MORF4L2 MRG domain-containing protein, Gallus gallus

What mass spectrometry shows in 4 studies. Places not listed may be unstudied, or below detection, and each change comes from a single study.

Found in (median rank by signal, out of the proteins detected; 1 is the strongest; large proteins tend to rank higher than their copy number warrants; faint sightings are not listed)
chondrogenic micromass culture; #3200 of 5900 (1 study)
bursa of Fabricius (Gallus gallus with Reticuloendotheliosis virus); #3500 of 5600 (1 study)
midbrain; #3600 of 5800 (1 study)

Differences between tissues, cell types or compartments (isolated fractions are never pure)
migrasomes (collagen) vs cell body, in Gallus gallus embryo cells: 1.7-fold lower (n=3)
migrasomes (trypsin) vs cell body, in Gallus gallus embryo cells: 1.5-fold lower (n=2)